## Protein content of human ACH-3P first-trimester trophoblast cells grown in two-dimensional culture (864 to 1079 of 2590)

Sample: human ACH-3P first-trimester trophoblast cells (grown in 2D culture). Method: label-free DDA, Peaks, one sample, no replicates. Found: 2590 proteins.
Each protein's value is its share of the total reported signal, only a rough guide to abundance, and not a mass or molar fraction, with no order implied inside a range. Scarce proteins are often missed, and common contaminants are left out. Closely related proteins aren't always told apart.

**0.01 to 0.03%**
Oxidoreductase FAD/NAD(P)-binding domain-containing protein (A0A087WZB1)
L-aminoadipate-semialdehyde dehydrogenase-phosphopantetheinyl transferase (AASDHPPT) [Q9NRN7]
ATP binding cassette subfamily D member 3 (ABCD3) [A0A3B3ITW3]
Actin related protein 1A (ACTR1A) [R4GMT0]
Adenosine kinase (ADK) [A0A5K1VW94]
Actin-related protein 2/3 complex subunit 3 (ARPC3) [O15145]
Potassium-transporting ATPase alpha chain 2 (ATP12A) [P54707]
Sarcoplasmic/endoplasmic reticulum calcium ATPase 2 (ATP2A2) [P16615]
Plasma membrane calcium-transporting ATPase 4 (ATP2B4) [P23634]
V-type proton ATPase subunit B, brain isoform (ATP6V1B2) [P21281]
Ataxin-10 (ATXN10) [Q9UBB4]
Calpain-1 catalytic subunit (CAPN1) [P07384]
F-actin-capping protein subunit alpha-2 (CAPZA2) [P47755]
Catalase (CAT) [P04040]
Core-binding factor subunit beta (CBFB) [Q13951]
Cell division cycle and apoptosis regulator protein 1 (CCAR1) [Q8IX12]
CAP-Gly domain-containing linker protein 1 (CLIP1) [P30622]
Clustered mitochondria protein homolog (CLUH) [I3L2B0]
Carboxymethylenebutenolidase homolog (CMBL) [Q96DG6]
CCR4-NOT transcription complex subunit 1 (CNOT1) [A5YKK6]
Coatomer subunit epsilon (COPE) [M0QXB4]
Oxygen-dependent coproporphyrinogen-III oxidase, mitochondrial (CPOX) [P36551]
Cystathionine gamma-lyase (CTH) [P32929]
Lysosomal protective protein (CTSA) [P10619]
NADH-cytochrome b5 reductase (CYB5R3) [A0A8I5KR71]
Dynactin subunit 1 (DCTN1) [A0A7P0Z4C3]
ATP-dependent RNA helicase DDX42 (DDX42) [Q86XP3]
DnaJ homolog subfamily B member 1 (DNAJB1) [P25685]
Dynamin-2 (DNM2) [P50570]
Aspartyl aminopeptidase (DNPEP) [Q9ULA0]
Elongin B (ELOB) [A0A8I5KUS5]
Enolase-phosphatase E1 (ENOPH1) [Q9UHY7]
Alpha-endosulfine (ENSA) [O43768]
Transcription and mRNA export factor ENY2 (ENY2) [Q9NPA8]
Junctional adhesion molecule A (F11R) [A0A087WY82]
Ig-like domain-containing protein (G3V4G9)
Glucose-6-phosphate 1-dehydrogenase (G6PD) [A0A8Q3WL95]
Lysosomal alpha-glucosidase (GAA) [P10253]
Nucleolar GTP-binding protein 2 (GNL2) [Q13823]
G-rich RNA sequence binding factor 1 (GRSF1) [H0Y8R1]
Histone H1.0 (H1-0) [P07305]
Histone H1.10 (H1-10) [Q92522]
Histone deacetylase 2 (HDAC2) [Q92769]
Hydroxymethylglutaryl-CoA synthase, cytoplasmic (HMGCS1) [Q01581]
Heterogeneous nuclear ribonucleoprotein A1 (HNRNPA1) [P09651]
Huntingtin-interacting protein K (HYPK) [Q9NX55]
Kinesin light chain (KLC1) [G3V5R9]
Importin subunit alpha-5 (KPNA1) [P52294]
Importin subunit alpha (KPNA5) [A0A8V8TMV2]
Importin subunit alpha-7 (KPNA6) [O60684]
Keratin, type I cytoskeletal 19 (KRT19) [P08727]
Laminin subunit alpha-5 (LAMA5) [O15230]
Cytosol aminopeptidase (LAP3) [P28838]
La-related protein 1 (LARP1) [Q6PKG0]
U6 snRNA-associated Sm-like protein LSm4 (LSM4) [Q9Y4Z0]
U6 snRNA-associated Sm-like protein LSm8 (LSM8) [F2Z2Y6]
Mesencephalic astrocyte-derived neurotrophic factor (MANF) [P55145]
Multiple coagulation factor deficiency protein 2 (MCFD2) [Q8NI22]
Methionine aminopeptidase 1 (METAP1) [P53582]
Small ribosomal subunit protein uS2m (MRPS2) [Q9Y399]
Small ribosomal subunit protein mS35 (MRPS35) [P82673]
Myosin IB (MYO1B) [E9PDF6]
Condensin complex subunit 3 (NCAPG) [Q9BPX3]
NADH dehydrogenase [ubiquinone] 1 alpha subcomplex subunit 8 (NDUFA8) [P51970]
Na(+)/H(+) exchange regulatory cofactor NHE-RF1 (NHERF1) [O14745]
28S rRNA (cytosine-C(5))-methyltransferase (NSUN5) [Q96P11]
Nuclear pore complex protein Nup50 (NUP50) [Q9UKX7]
oxoglutarate dehydrogenase (succinyl-transferring) (OGDH) [E9PCR7]
Opioid growth factor receptor (OGFR) [Q9NZT2]
Protein kinase C and casein kinase substrate in neurons protein 2 (PACSIN2) [Q9UNF0]
PRKC apoptosis WT1 regulator protein (PAWR) [Q96IZ0]
Phosphoenolpyruvate carboxykinase, cytosolic [GTP] (PCK1) [P35558]
Phosphopentomutase (PGM2) [Q96G03]
Phosphoacetylglucosamine mutase (PGM3) [A0A494C1Q4]
Phosphatidylinositol transfer protein beta isoform (PITPNB) [P48739]
Perilipin-3 (PLIN3) [O60664]
Inorganic pyrophosphatase 2, mitochondrial (PPA2) [Q9H2U2]
Serine/threonine-protein phosphatase PP1-alpha catalytic subunit (PPP1CA) [P62136]
Protein phosphatase 1 regulatory subunit 12A (PPP1R12A) [O14974]
Protein phosphatase 1 regulatory subunit 7 (PPP1R7) [Q15435]
Pre-mRNA-processing factor 19 (PRPF19) [Q9UMS4]
Pumilio homolog 3 (PUM3) [Q15397]
Ras-related protein Rab-6A (RAB6A) [P20340]
Ras-related protein Rab-7a (RAB7A) [P51149]
RNA-binding protein 47 (RBM47) [A0AV96]
Radixin (RDX) [P35241]
Replication protein A3 (RPA3) [B5MC59]
Large ribosomal subunit protein uL14 (RPL23) [P62829]
Ribosomal protein uL30-like (RPL7L1) [Q6DKI1]
Small ribosomal subunit protein uS12 (RPS23) [P62266]
Ribosome-binding protein 1 (RRBP1) [Q9P2E9]
RRP12-like protein (RRP12) [Q5JTH9]
Small COPII coat GTPase SAR1A (SAR1A) [Q9NR31]
Signal peptidase complex catalytic subunit SEC11A (SEC11A) [P67812]
Translocation protein SEC63 homolog (SEC63) [Q9UGP8]
Semaphorin-4C (SEMA4C) [Q9C0C4]
Protein SET (SET) [Q01105]
Electrogenic aspartate/glutamate antiporter SLC25A12, mitochondrial (SLC25A12) [O75746]
Spermine synthase (SMS) [P52788]
U5 small nuclear ribonucleoprotein 40 kDa protein (SNRNP40) [Q96DI7]
Small nuclear ribonucleoprotein Sm D2 (SNRPD2) [P62316]
Putative small nuclear ribonucleoprotein G-like protein 15 (SNRPGP15) [A8MWD9]
Small nuclear ribonucleoprotein-associated protein N (SNRPN) [P63162]
Splicing regulatory glutamine/lysine-rich protein 1 (SREK1) [Q8WXA9]
Signal recognition particle subunit SRP72 (SRP72) [O76094]
Serine and arginine rich splicing factor 6 (SRSF6) [A0A590UJP7]
Mitochondrial import receptor subunit TOM22 homolog (TOMM22) [Q9NS69]
DNA topoisomerase 2-beta (TOP2B) [Q02880]
Thyroid receptor-interacting protein 6 (TRIP6) [Q15654]
Tubulin beta-4A chain (TUBB4A) [P04350]
Tubulin gamma-1 chain (TUBG1) [P23258]
Tubulin gamma-2 chain (TUBG2) [Q9NRH3]
Thioredoxin domain-containing protein 17 (TXNDC17) [I3L3M7]
Putative ubiquitin-conjugating enzyme E2 N-like (UBE2NL) [Q5JXB2]
Ubiquitin carboxyl-terminal hydrolase isozyme L3 (UCHL3) [P15374]
Ubiquitin carboxyl-terminal hydrolase (UCHL5) [Q5LJA9]
Cytochrome b-c1 complex subunit 2, mitochondrial (UQCRC2) [P22695]
Ubiquitin carboxyl-terminal hydrolase 10 (USP10) [Q14694]
Ubiquitin carboxyl-terminal hydrolase 5 (USP5) [P45974]
Vesicle-associated membrane protein 8 (VAMP8) [Q9BV40]
Voltage dependent anion channel 2 (VDAC2) [A0A0A0MR02]
Exportin-5 (XPO5) [Q9HAV4]
5'-3' exoribonuclease 2 (XRN2) [Q9H0D6]
YKT6 v-SNARE homolog (YKT6) [A0A7I2V4L6]
Zinc finger protein 207 (ZNF207) [J3QRS9]

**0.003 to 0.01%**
Adenylosuccinate synthetase isozyme 2 (ADSS2) [P30520]
Arf-GAP domain and FG repeat-containing protein 1 (AGFG1) [P52594]
Acylamino-acid-releasing enzyme (APEH) [C9JIF9]
Amyloid-beta precursor protein (APP) [P05067]
PRA1 family protein 3 (ARL6IP5) [O75915]
Complement C3 (C3) [P01024]
Histone-arginine methyltransferase CARM1 (CARM1) [Q86X55]
Protein CDV3 homolog (CDV3) [Q9UKY7]
Cytoskeleton-associated protein 4 (CKAP4) [Q07065]
Methylosome subunit pICln (CLNS1A) [E9PJF4]
Lipid scramblase CLPTM1L (CLPTM1L) [Q96KA5]
Cleavage and polyadenylation specificity factor subunit 6 (CPSF6) [Q16630]
Cullin 1 (CUL1) [A0A590UJ21]
CXXC motif containing zinc binding protein (CZIB) [Q9NWV4]
Dolichyl-diphosphooligosaccharide--protein glycosyltransferase subunit DAD1 (DAD1) [P61803]
DAZ associated protein 1 (DAZAP1) [K7EQ55]
Drebrin-like protein (DBNL) [Q9UJU6]
L-xylulose reductase (DCXR) [Q7Z4W1]
RNA helicase (DDX20) [A0A7P0T9T8]
Probable ATP-dependent RNA helicase DDX56 (DDX56) [Q9NY93]
Protein DEK (DEK) [P35659]
Deoxynucleotidyltransferase terminal-interacting protein 2 (DNTTIP2) [Q5QJE6]
Enoyl-CoA hydratase, mitochondrial (ECHS1) [P30084]
Eukaryotic translation initiation factor 2A (EIF2A) [Q9BY44]
Eukaryotic translation initiation factor 3 subunit G (EIF3G) [O75821]
Eukaryotic translation initiation factor 5 (EIF5) [P55010]
Extended synaptotagmin-1 (ESYT1) [Q9BSJ8]
Extended synaptotagmin-2 (ESYT2) [A0FGR8]
ADP-ribosylation factor 3 (F5H423)
RNA 2'-O-methyltransferase FBLL1 (FBLL1) [A6NHQ2]
Flotillin (FLOT2) [J3QLD9]
Grainyhead-like protein 1 homolog (GRHL1) [Q9NZI5]
Glyoxylate reductase/hydroxypyruvate reductase (GRHPR) [Q9UBQ7]
GrpE protein homolog 1, mitochondrial (GRPEL1) [Q9HAV7]
Histidine--tRNA ligase, cytoplasmic (HARS1) [P12081]
Histone deacetylase 1 (HDAC1) [Q13547]
Hepatoma-derived growth factor-related protein 2 (HDGFL2) [Q7Z4V5]
Heme oxygenase 1 (HMOX1) [P09601]
Heterogeneous nuclear ribonucleoprotein H1 (HNRNPH1) [G8JLB6]
Importin-4 (IPO4) [Q8TEX9]
Ragulator complex protein LAMTOR5 (LAMTOR5) [E9PLX3]
Prolow-density lipoprotein receptor-related protein 1 (LRP1) [Q07954]
Transport and Golgi organization protein 1 homolog (MIA3) [Q5JRA6]
MICAL like 1 (MICALL1) [B0QY91]
MAGUK p55 subfamily member 7 (MPP7) [Q5T2T1]
Large ribosomal subunit protein mL39 (MRPL39) [Q9NYK5]
Large ribosomal subunit protein uL29m (MRPL47) [Q9HD33]
DNA mismatch repair protein (MSH6) [A0A8V8TQJ0]
Cytochrome c oxidase subunit 2 (MT-CO2) [P00403]
Mitochondrial carrier homolog 2 (MTCH2) [Q9Y6C9]
Nck-associated protein 1 (NCKAP1) [Q9Y2A7]
NADH dehydrogenase [ubiquinone] iron-sulfur protein 3, mitochondrial (NDUFS3) [O75489]
60S ribosome subunit biogenesis protein NIP7 homolog (NIP7) [Q9Y221]
Nuclear protein localization protein 4 homolog (NPLOC4) [Q8TAT6]
Vesicle-fusing ATPase (NSF) [P46459]
Nuclear pore glycoprotein p62 (NUP62) [P37198]
28 kDa heat- and acid-stable phosphoprotein (PDAP1) [Q13442]
Programmed cell death 11 (PDCD11) [A0A3B3IUD7]
Peptidyl-prolyl cis-trans isomerase NIMA-interacting 4 (PIN4) [Q9Y237]
Pyruvate kinase PKLR (PKLR) [P30613]
26S proteasome non-ATPase regulatory subunit 5 (PSMD5) [Q16401]
Pseudouridylate synthase 7 homolog (PUS7) [Q96PZ0]
RNA-binding protein 10 (RBM10) [P98175]
Ribulose-phosphate 3-epimerase (RPE) [C9IZU8]
Putative ribosomal protein uL13-like (RPL13AP3) [Q6NVV1]
Large ribosomal subunit protein eL22 (RPL22) [P35268]
U4/U6.U5 tri-snRNP-associated protein 1 (SART1) [O43290]
Succinate dehydrogenase cytochrome b560 subunit, mitochondrial (SDHC) [Q99643]
Protein transport protein Sec31A (SEC31A) [O94979]
Pigment epithelium-derived factor (SERPINF1) [P36955]
Small glutamine-rich tetratricopeptide repeat-containing protein alpha (SGTA) [O43765]
Endophilin-B2 (SH3GLB2) [Q9NR46]
Neutral amino acid transporter B(0) (SLC1A5) [Q15758]
ADP/ATP translocase 3 (SLC25A6) [P12236]
Structural maintenance of chromosomes protein (SMC1A) [G8JLG1]
Structural maintenance of chromosomes protein 4 (SMC4) [Q9NTJ3]
Double-stranded RNA-binding protein Staufen homolog 1 (STAU1) [O95793]
Surfeit locus protein 4 (SURF4) [Q5T8U5]
Synaptopodin (SYNPO) [Q8N3V7]
Transgelin-3 (TAGLN3) [Q9UI15]
Fructose-2,6-bisphosphatase TIGAR (TIGAR) [Q9NQ88]
Thioredoxin-related transmembrane protein 1 (TMX1) [Q9H3N1]
Tripeptidyl-peptidase 1 (TPP1) [A0A804HJ17]
Pre-rRNA-processing protein TSR1 homolog (TSR1) [Q2NL82]
Ubiquitin-conjugating enzyme E2 Z (UBE2Z) [Q9H832]
General vesicular transport factor p115 (USO1) [O60763]
WD repeat-containing protein 18 (WDR18) [U3KQC1]
Tyrosine--tRNA ligase, mitochondrial (YARS2) [Q9Y2Z4]
YTH domain-containing family protein 1 (YTHDF1) [Q9BYJ9]
YTH N6-methyladenosine RNA binding protein 3 (YTHDF3) [A0A024R7W5]
Zinc finger CCCH domain-containing protein 15 (ZC3H15) [Q8WU90]